**WEB1 – Protein WEAK CHLOROPLAST MOVEMENT UNDER BLUE LIGHT 1 in Arabidopsis thaliana**

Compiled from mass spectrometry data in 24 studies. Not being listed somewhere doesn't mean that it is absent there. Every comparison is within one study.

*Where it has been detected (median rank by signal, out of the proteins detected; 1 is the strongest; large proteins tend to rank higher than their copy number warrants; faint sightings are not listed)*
dry seed | rank 180 of 2800 (1 study)
embryo | rank 630 of 1900 (1 study)
root | rank 2000 of 7600 (3 studies, 1100 to 2100)
seedling | rank 1900 of 5400 (8 studies, middle half 1500 to 2400)
whole plant | rank 2000 of 4900 (3 studies, 1500 to 2500)
leaf | rank 1800 of 3300 (2 studies, 1500 to 2000)
leaf epidermis (Arabidopsis thaliana with Fusarium graminearum) | rank 1900 of 3600 (1 study)
leaf epidermis | rank 2300 of 3700 (1 study)
seed | rank 4400 of 7800 (1 study)

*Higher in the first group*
carbon starvation vs control with carbon, in Arabidopsis thaliana Col-0 plants: 4.6-fold (n=4)
carbon starvation vs control with carbon, in atg5 knockout, in Arabidopsis thaliana plants: 3.9-fold (n=4)
carbon starvation vs control with carbon, in atg7 knockout, in Arabidopsis thaliana plants: 2.9-fold (n=4)
carbon starvation vs control with carbon, in atg8 nine-gene mutant, in Arabidopsis thaliana plants: 3-fold (n=4)

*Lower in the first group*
imbibed (48 h) vs freshly harvested seeds, polysomal fraction, in seeds of Arabidopsis thaliana accession Col-0: 6.2-fold (n=3)
lon1-1 mutant vs wild type Col-0, in 8-day-old dark-grown seedlings of Arabidopsis thaliana: 2-fold (n=3)
nitrogen starvation vs control with nitrogen, in atg8 nine-gene mutant, in Arabidopsis thaliana plants: 1.5-fold (n=4)

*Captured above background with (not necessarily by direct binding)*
TurboID-YFP-LTI6b pull-down vs no-bait background control, in Col-0, in streptavidin pull-downs from 5-day-old Arabidopsis thaliana whole seedlings: quantified only in Col-0 LTI6b bait (n=3)
TurboID-YFP-LTI6b pull-down vs untagged Col-0 background, in streptavidin pull-downs from biotin-treated Col-0 seedlings expressing TurboID-YFP-LTI6b vs streptavidin pull-downs from biotin-treated Col-0 seedlings without TurboID construct: quantified only in LTI6b in Col-0 (n=3)
TurboID-YFP-LTI6b pull-down vs untagged rhm1-1 background, in streptavidin pull-downs from biotin-treated rhm1-1 mutant seedlings expressing TurboID-YFP-LTI6b vs streptavidin pull-downs from biotin-treated rhm1-1 mutant seedlings without TurboID construct: quantified only in LTI6b in rhm1-1 (n=3)
TurboID-YFP-REM1.2 vs Col-0 without TurboID, both in control medium, in streptavidin pull-downs of biotinylated proteins from five-day-old Arabidopsis thaliana seedlings: quantified only in REM1.2 control (n=3)
RSB-TurboID pull-down vs YFP-TurboID control, in streptavidin pull-downs from biotin-treated Arabidopsis thaliana seedlings expressing TurboID fusions: 2.5-fold (n=3)

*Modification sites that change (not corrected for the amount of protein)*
K407 ubiquitination (K-ε-GG) (O48724): dexamethasone (10 µM, 6 h, VND7 induction) vs mock, in VND7-VP16-GR line, in 10-day-old Arabidopsis thaliana seedlings: 3.3-fold higher (n=4)
K711 ubiquitination (K-ε-GG) (O48724): dexamethasone (10 µM, 6 h, VND7 induction) vs mock, in VND7-VP16-GR line, in 10-day-old Arabidopsis thaliana seedlings: 1.6-fold higher (n=4)